Title: NCU00650, Wdr1p, Neurospora crassa

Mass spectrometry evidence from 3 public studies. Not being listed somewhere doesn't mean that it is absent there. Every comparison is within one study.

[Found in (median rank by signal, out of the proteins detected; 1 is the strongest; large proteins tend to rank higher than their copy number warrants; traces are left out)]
• cultured cells  #1400 of 3200 (2 studies, 1000 to 1800)
• mycelium  #1700 of 3600 (1 study)
• conidia  #2200 of 3600 (1 study)